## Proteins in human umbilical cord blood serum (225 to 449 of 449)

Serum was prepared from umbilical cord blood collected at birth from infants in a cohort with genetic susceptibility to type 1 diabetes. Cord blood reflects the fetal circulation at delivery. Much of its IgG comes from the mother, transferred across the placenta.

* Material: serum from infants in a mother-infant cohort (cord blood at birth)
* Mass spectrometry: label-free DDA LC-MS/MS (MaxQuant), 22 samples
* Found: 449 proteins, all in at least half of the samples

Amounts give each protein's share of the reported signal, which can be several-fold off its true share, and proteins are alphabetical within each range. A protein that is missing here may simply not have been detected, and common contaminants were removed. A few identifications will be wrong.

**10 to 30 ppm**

* C4BPB
* IGLV4-69

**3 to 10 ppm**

* ACAN
* ACTN1/ACTN2/ACTN3/…
* ALDOA
* ANK1
* BLVRB
* BPGM
* CAMP
* CD109
* CD14
* CD93
* CDH2
* CFL1
* COL11A2
* COL5A1
* CRTAC1
* CST6
* DAG1
* EFEMP1
* F13A1
* FAM20C
* FCGR3A/FCGR3B
* FLNA
* HIST1H2BL
* HIST1H4A
* IGF2
* IGFBP3
* IGFBP4
* IGHD
* IGHV1-3
* IGKV1D-13
* IGLV5-45
* LCN2
* LCP1
* LDHA
* LDHB/LDHAL6A/LDHA
* LPA
* LTF
* LYVE1
* MASP2
* MINPP1
* MYH6
* NCAM1
* NID1
* NOTCH2
* NRP1
* OLFM1
* PAPPA
* PCDH12
* PCYOX1
* PGK1
* PIEZO2
* PKM
* PPIA/PPIAL4A
* PRDX1
* PRDX6
* PROC
* PROZ
* PSMA1
* PVR
* QSOX1
* RNASE1
* SERPINA10
* SERPINA5
* SERPINB1
* SIRPA/SIRPG
* SOD1
* SRGN
* TAGLN
* TKT
* TLN1
* TPI1
* TRPC4
* VCAM1

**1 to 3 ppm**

* ADAMTSL4
* APP
* ARHGDIB
* BIN2
* CADM1
* CAPZA1/CAPZA2
* CCL14
* CD163
* CD59
* CILP2
* CNTN1
* COL2A1
* COL3A1
* COL6A1
* COLEC10
* COLEC11
* CORO1A
* COTL1
* CSF1R
* DPP4
* DSG2
* DSP
* ELANE
* ENPP2
* EXT2
* F11
* FAM3C
* FERMT3
* GPI
* GSTP1
* HBM
* HEG1
* HIST1H2AJ
* HSP90AA1/HSP90AA2P/HSP90AB1/…
* HSPA5
* HSPA6
* HSPA8/HSPA2
* HYOU1
* ICAM2
* IGFBP1
* IGKV1D-8
* IGLL1
* IL1RAP
* LDLR
* LRP1
* LTBP1
* MAN1A1
* MMP2
* MMP9
* MMRN2
* NELL2
* NRCAM
* OGN
* OMD
* PARK7
* PCOLCE
* PDE1A
* PEBP1
* PF4V1
* PGAM1/PGAM2
* PGD
* PIGR
* PLEK
* PLXDC2
* PON3
* PRG2
* PRG4
* PRL
* PRTN3
* PTPRG
* PTPRJ
* PZP
* RAC2/RAC1/RAC3/…
* RARRES2
* RNASE4
* S100A4
* SAA1/SAA2
* SELENBP1
* SERPINA11
* SERPINE1
* SH3BGRL3
* SLC4A1
* SPARCL1
* SPP1
* SRCAP
* TAGLN2
* TALDO1
* TIMP1
* TNC
* TPM4/TPM3
* TREML1
* TUBA1B/TUBA1A/TUBA1C/…
* TXN
* UBA1
* VCL
* YWHAZ/YWHAB/YWHAQ
* ZYX

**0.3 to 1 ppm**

* ADAMTS13
* AHSP
* ALCAM
* ANGPTL3
* CA2
* CAP1
* CDH1
* CHL1
* CNDP1
* COL11A1
* COL18A1
* COL1A2
* CTBS
* EEF1A1/EEF1A1P5/EEF1A2
* EZR/MSN/RDX
* F7
* FAH
* FUCA2
* GDI2
* GOLM1
* GRN
* GSTO1
* HLA-A/HLA-B/HLA-C
* HSP90B1
* IDH1
* INHBC
* ISLR
* ITGB1
* KIT
* LAMP2
* LSAMP
* LTA4H
* MYH9
* MYL6
* NME1/NME2
* PA2G4
* PPIB
* PROCR
* PSAP
* PSMA6
* RAN
* ROBO4
* S100A6
* SEZ6L
* SSC5D
* TUBB/TUBB2B/TUBB2A/…
* UGP2
* VIM
* WDR1

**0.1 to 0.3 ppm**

* CKM
* FGL2
* LAMP1
* PYGL